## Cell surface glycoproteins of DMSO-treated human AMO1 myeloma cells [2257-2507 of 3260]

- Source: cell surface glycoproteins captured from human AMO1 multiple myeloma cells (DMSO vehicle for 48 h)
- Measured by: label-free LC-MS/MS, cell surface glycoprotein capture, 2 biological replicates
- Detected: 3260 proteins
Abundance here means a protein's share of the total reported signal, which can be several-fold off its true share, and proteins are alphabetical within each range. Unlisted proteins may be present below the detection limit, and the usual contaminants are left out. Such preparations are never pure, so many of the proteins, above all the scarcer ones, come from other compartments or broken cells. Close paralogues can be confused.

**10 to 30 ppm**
- AAK1 [Q2M2I8] | known location: cell membrane and membrane
- AATF [Q9NY61] | known location: nucleus and nucleolus
- ABHD16A [O95870] | known location: membrane
- ACAD10 [Q6JQN1]
- ACAP2 [Q15057] | known location: cell membrane and endosome membrane
- ACBD3 [Q9H3P7] | known location: Golgi and mitochondrion
- ACOT7 [O00154] | known location: cytoplasm and cytosol
- ACOX1 [Q15067] | known location: peroxisome
- ACTR1B [P42025] | known location: cytoplasm and cytoskeleton
- ADD3 [Q9UEY8] | known location: cytoplasm and cytoskeleton
- AFG2A [Q8NB90] | known location: cytoplasm and mitochondrion
- AKAP1 [Q92667] | known location: mitochondrion
- ALG3 [Q92685] | known location: endoplasmic reticulum
- ALYREF [Q86V81] | known location: nucleus and cytoplasm
- ANAPC1 [Q9H1A4]
- ANAPC7 [Q9UJX3] | known location: cytoplasm and cytoskeleton
- ANXA11 [P50995] | known location: cytoplasm and melanosome
- AP2S1 [P53680] | known location: cell membrane and membrane
- APRT [P07741] | known location: cytoplasm
- ARHGAP15 [Q53QZ3] | known location: cytoplasm and membrane
- ARMCX3 [Q9UH62] | known location: mitochondrion and cytoplasm
- ARNT [P27540] | known location: nucleus
- ATG3 [Q9NT62] | known location: cytoplasm
- ATIC [P31939] | known location: cytoplasm and cytosol
- ATL2 [Q8NHH9] | known location: endoplasmic reticulum
- ATP2C1 [P98194] | known location: Golgi
- ATP6V1B2 [P21281] | known location: apical cell membrane and melanosome
- B3GAT3 [O94766] | known location: Golgi
- BAX [Q07812] | known location: mitochondrion and cytoplasm
- BLVRA [P53004] | known location: cytoplasm and cytosol
- BRCC3 [P46736] | known location: nucleus and cytoplasm
- BRD4 [O60885] | known location: nucleus and chromosome
- BTK [Q06187] | known location: cytoplasm and cell membrane
- CACYBP [Q9HB71] | known location: nucleus and cytoplasm
- CARS2 [Q9HA77] | known location: mitochondrion
- CBLL1 [Q75N03] | known location: nucleus and nucleoplasm
- CCDC59 [Q9P031] | known location: nucleus
- CDK2 [P24941] | known location: cytoplasm and cytoskeleton
- CENPB [P07199] | known location: nucleus and chromosome
- CENPC [Q03188] | known location: nucleus and chromosome
- CHD1 [O14646] | known location: nucleus and cytoplasm
- CHD7 [Q9P2D1] | known location: nucleus and nucleolus
- CHPF [Q8IZ52] | known location: Golgi and cytoplasm
- CIAO2B [Q9Y3D0] | known location: nucleus and cytoplasm
- CNOT10 [Q9H9A5] | known location: cytoplasm and nucleus
- CNOT11 [Q9UKZ1] | known location: cytoplasm and nucleus
- COPS2 [P61201] | known location: cytoplasm and nucleus
- COPS5 [Q92905] | known location: cytoplasm and cytosol
- COPS8 [Q99627] | known location: cytoplasm and nucleus
- CPSF4 [O95639] | known location: nucleus
- CSTF1 [Q05048] | known location: nucleus
- CTSB [P07858] | known location: lysosome and melanosome
- CWF19L1 [Q69YN2]
- CYBC1 [Q9BQA9] | known location: endoplasmic reticulum
- DAZAP1 [Q96EP5] | known location: cytoplasm and nucleus
- DBT [P11182] | known location: mitochondrion
- DCAKD [Q8WVC6]
- DDX27 [Q96GQ7] | known location: nucleus and nucleolus
- DHRS2 [Q13268] | known location: mitochondrion and nucleus
- DHX29 [Q7Z478] | known location: cytoplasm
- DOCK8 [Q8NF50] | known location: cytoplasm and cell membrane
- DPF2 [Q92785] | known location: nucleus and cytoplasm
- DUSP12 [Q9UNI6] | known location: nucleus and cytoplasm
- DYNC1I2 [Q13409] | known location: cytoplasm and cytoskeleton
- EDEM2 [Q9BV94] | known location: endoplasmic reticulum
- EFR3A [Q14156] | known location: cell membrane and cytoplasm
- EIF5 [P55010] | known location: cytoplasm
- EIF6 [P56537] | known location: cytoplasm and nucleus
- EMC7 [Q9NPA0] | known location: endoplasmic reticulum
- EP400 [Q96L91] | known location: nucleus
- ERCC6L [Q2NKX8] | known location: chromosome and centromere
- ERMP1 [Q7Z2K6] | known location: endoplasmic reticulum
- FAM98A [Q8NCA5]
- FANCD2 [Q9BXW9] | known location: nucleus
- FNDC3B [Q53EP0] | known location: membrane
- FRG1 [Q14331] | known location: nucleus and cajal body
- FXR2 [P51116] | known location: cytoplasm and cytoplasmic ribonucleoprotein granule
- GCAT [O75600] | known location: mitochondrion and nucleus
- GLT8D1 [Q68CQ7] | known location: membrane
- GNE [Q9Y223] | known location: cytoplasm and cytosol
- GNL1 [P36915]
- GOLGB1 [Q14789] | known location: Golgi
- GSTP1 [P09211] | known location: cytoplasm and mitochondrion
- GTPBP10 [A4D1E9] | known location: nucleus and nucleolus
- GTPBP6 [O43824]
- HBS1L [Q9Y450] | known location: cytoplasm
- HDDC2 [Q7Z4H3]
- HDDC3 [Q8N4P3]
- HNRNPDL [O14979] | known location: nucleus and cytoplasm
- HPDL [Q96IR7] | known location: mitochondrion
- ILK [Q13418] | known location: cell junction and focal adhesion
- ILKAP [Q9H0C8] | known location: cytoplasm
- INTS11 [Q5TA45] | known location: nucleus and cytoplasm
- INTS4 [Q96HW7] | known location: nucleus and cytoplasm
- INTS9 [Q9NV88] | known location: nucleus and cytoplasm
- KCMF1 [Q9P0J7] | known location: cytoplasm and late endosome
- KIDINS220 [Q9ULH0] | known location: membrane and late endosome
- KLC1 [Q07866] | known location: cell projection and growth cone
- KMT2A [Q03164] | known location: nucleus
- LAMP2 [P13473] | known location: lysosome and endosome membrane
- LAMTOR1 [Q6IAA8] | known location: lysosome and late endosome membrane
- LETM1 [O95202] | known location: mitochondrion
- LILRA1 [O75019] | known location: membrane
- LPXN [O60711] | known location: cytoplasm and cell junction
- LRFN1 [Q9P244] | known location: membrane and synapse
- LSS [P48449] | known location: endoplasmic reticulum
- LTA4H [P09960] | known location: cytoplasm
- LY75 [O60449] | known location: membrane
- LYN [P07948] | known location: cell membrane and nucleus
- MACO1 [Q8N5G2] | known location: nucleus and cell projection
- MAD2L1 [Q13257] | known location: nucleus and chromosome
- MAGEB1 [P43366]
- MAN1B1 [Q9UKM7] | known location: endoplasmic reticulum
- MAP4K4 [O95819] | known location: cytoplasm
- MED14 [O60244] | known location: nucleus
- MFSD6 [Q6ZSS7] | known location: membrane
- MGAT3 [Q09327] | known location: Golgi
- MRPL14 [Q6P1L8] | known location: mitochondrion
- MRPL19 [P49406] | known location: mitochondrion
- MRPL47 [Q9HD33] | known location: mitochondrion
- MRPS17 [Q9Y2R5] | known location: mitochondrion
- MRPS6 [P82932] | known location: mitochondrion
- MT-ND1 [P03886] | known location: mitochondrion
- MT-ND4 [P03905] | known location: mitochondrion
- MTO1 [Q9Y2Z2] | known location: mitochondrion
- MYD88 [Q99836] | known location: cytoplasm and nucleus
- MZB1 [Q8WU39] | known location: endoplasmic reticulum and secreted
- NARS2 [Q96I59] | known location: mitochondrion
- NBEAL2 [Q6ZNJ1] | known location: endoplasmic reticulum
- NBN [O60934] | known location: nucleus and chromosome
- NGDN [Q8NEJ9] | known location: nucleus and nucleolus
- NIPSNAP2 [O75323] | known location: mitochondrion
- NRP2 [O60462] | known location: membrane and secreted
- NSA2 [O95478] | known location: nucleus and nucleolus
- NSUN4 [Q96CB9] | known location: mitochondrion
- NT5C3A [Q9H0P0] | known location: cytoplasm and endoplasmic reticulum
- NT5DC2 [Q9H857] | known location: cytoplasm
- NUP50 [Q9UKX7] | known location: nucleus and nuclear pore complex
- NXF1 [Q9UBU9] | known location: nucleus and nucleoplasm
- PARS2 [Q7L3T8] | known location: mitochondrion
- PAXBP1 [Q9Y5B6] | known location: nucleus
- PCYT1A [P49585] | known location: cytoplasm and cytosol
- PEG10 [Q86TG7] | known location: extracellular vesicle membrane and cytoplasm
- PFDN2 [Q9UHV9] | known location: nucleus and cytoplasm
- PGM1 [P36871] | known location: cytoplasm
- PGRMC1 [O00264] | known location: microsome membrane and smooth endoplasmic reticulum membrane
- PGRMC2 [O15173] | known location: membrane and nucleus
- POLR2J [P52435] | known location: nucleus
- POLR3C [Q9BUI4] | known location: nucleus
- POLR3E [Q9NVU0] | known location: nucleus
- PPP2R5D [Q14738] | known location: cytoplasm and nucleus
- PRIM1 [P49642]
- PRKAR2A [P13861] | known location: cytoplasm and cell membrane
- PRPF38A [Q8NAV1] | known location: nucleus
- PRPF39 [Q86UA1] | known location: nucleus
- PRPSAP1 [Q14558]
- PSME1 [Q06323]
- PSMG3 [Q9BT73]
- PSPC1 [Q8WXF1] | known location: nucleus and nucleolus
- PTK2B [Q14289] | known location: cytoplasm and perinuclear region
- PYCR3 [Q53H96] | known location: cytoplasm
- QKI [Q96PU8] | known location: nucleus and cytoplasm
- RAB14 [P61106] | known location: recycling endosome and early endosome membrane
- RAB2A [P61019] | known location: endoplasmic reticulum and melanosome
- RAB3D [O95716] | known location: cell membrane
- RAB43 [Q86YS6] | known location: cytoplasmic vesicle and phagosome
- RAB5A [P20339] | known location: cell membrane and early endosome membrane
- RAB9A [P51151] | known location: cell membrane and endoplasmic reticulum
- RAF1 [P04049] | known location: cytoplasm and cell membrane
- RAVER1 [Q8IY67] | known location: nucleus and cytoplasm
- RBBP6 [Q7Z6E9] | known location: nucleus and nucleolus
- RICTOR [Q6R327] | known location: cell membrane and endoplasmic reticulum
- RNF113A [O15541] | known location: nucleus
- RNF123 [Q5XPI4] | known location: cytoplasm
- RPF2 [Q9H7B2] | known location: nucleus and nucleolus
- RRAGD [Q9NQL2] | known location: cytoplasm and nucleus
- RRP1 [P56182] | known location: nucleus and nucleolus
- RRP8 [O43159] | known location: nucleus and nucleolus
- SAMD9L [Q8IVG5] | known location: early endosome and mitochondrion
- SAR1A [Q9NR31] | known location: endoplasmic reticulum and Golgi
- SCFD2 [Q8WU76]
- SCP2 [P22307] | known location: peroxisome and cytoplasm
- SCYL1 [Q96KG9] | known location: cytoplasm and cytoskeleton
- SEC13 [P55735] | known location: cytoplasmic vesicle and copii-coated vesicle membrane
- SEH1L [Q96EE3] | known location: chromosome and centromere
- SEPTIN2 [Q15019] | known location: cytoplasm and cytoskeleton
- SEPTIN7 [Q16181] | known location: cytoplasm and chromosome
- SESN1 [Q9Y6P5] | known location: nucleus and cytoplasm
- SF3B4 [Q15427] | known location: nucleus
- SHC1 [P29353] | known location: cytoplasm and cell junction
- SLC25A46 [Q96AG3] | known location: mitochondrion
- SLC31A1 [O15431] | known location: cell membrane and early endosome membrane
- SLC35F2 [Q8IXU6] | known location: membrane
- SLC38A10 [Q9HBR0] | known location: membrane
- SLC43A2 [Q8N370] | known location: cell membrane and basolateral cell membrane
- SLC9A7 [Q96T83] | known location: Golgi and recycling endosome membrane
- SMARCD1 [Q96GM5] | known location: nucleus
- SNTB2 [Q13425] | known location: membrane and cytoplasmic vesicle
- SNX6 [Q9UNH7] | known location: early endosome and early endosome membrane
- SOAT1 [P35610] | known location: endoplasmic reticulum
- SQLE [Q14534] | known location: microsome membrane and endoplasmic reticulum
- STAG1 [Q8WVM7] | known location: nucleus and chromosome
- STAT6 [P42226] | known location: cytoplasm and nucleus
- STRAP [Q9Y3F4] | known location: cytoplasm and nucleus
- SYNCRIP [O60506] | known location: cytoplasm and microsome
- SYNE2 [Q8WXH0] | known location: nucleus and sarcoplasmic reticulum membrane
- SYT1 [P21579] | known location: cytoplasmic vesicle and secretory vesicle membrane
- TACO1 [Q9BSH4] | known location: mitochondrion
- TBC1D9B [Q66K14] | known location: membrane
- THUMPD1 [Q9NXG2]
- TMED7 [Q9Y3B3] | known location: endoplasmic reticulum and Golgi
- TMEM205 [Q6UW68] | known location: membrane
- TMEM68 [Q96MH6] | known location: endoplasmic reticulum
- TNFAIP3 [P21580] | known location: cytoplasm and nucleus
- TP63 [Q9H3D4] | known location: nucleus
- TRMT1L [Q7Z2T5] | known location: nucleus and nucleolus
- TRMT2A [Q8IZ69] | known location: cytoplasm and cytosol
- TRNT1 [Q96Q11] | known location: mitochondrion and cytoplasm
- TSN [Q15631] | known location: cytoplasm and nucleus
- TXNIP [Q9H3M7] | known location: cytoplasm and nucleus
- TXNL1 [O43396] | known location: cytoplasm and nucleus
- UBA3 [Q8TBC4]
- UBAC2 [Q8NBM4] | known location: endoplasmic reticulum
- UBE2E1/UBE2E3 [P51965] | known location: nucleus
- UBE2M [P61081]
- UBE2O [Q9C0C9] | known location: cytoplasm and nucleus
- UBTF [P17480] | known location: nucleus and nucleolus
- UNC13B [O14795] | known location: cytoplasm and membrane
- USP48 [Q86UV5] | known location: cytoplasm and nucleus
- VAPA [Q9P0L0] | known location: endoplasmic reticulum and cell membrane
- VAPB [O95292] | known location: endoplasmic reticulum
- VARS2 [Q5ST30] | known location: mitochondrion
- VPS16 [Q9H269] | known location: late endosome membrane and lysosome
- VPS26B [Q4G0F5] | known location: cytoplasm and membrane
- VPS29 [Q9UBQ0] | known location: cytoplasm and membrane
- VPS36 [Q86VN1] | known location: cytoplasm and endosome
- VPS50 [Q96JG6] | known location: recycling endosome and membrane
- VPS8 [Q8N3P4] | known location: early endosome
- WDHD1 [O75717] | known location: nucleus and nucleoplasm
- XPC [Q01831] | known location: nucleus and chromosome
- XPO6 [Q96QU8] | known location: nucleus and cytoplasm
- YLPM1 [P49750] | known location: nucleus
- ZC3HC1 [Q86WB0] | known location: nucleus
- ZKSCAN8 [Q15776] | known location: nucleus
- ZMYM3 [Q14202] | known location: nucleus
- ZMYM4 [Q5VZL5]
- ZNF10 [P21506] | known location: nucleus
- ZNF148 [Q9UQR1] | known location: nucleus
- ZNF207 [O43670] | known location: nucleus and chromosome
- ZNF592 [Q92610] | known location: nucleus
- ZNF598 [Q86UK7] | known location: cytoplasm and cytosol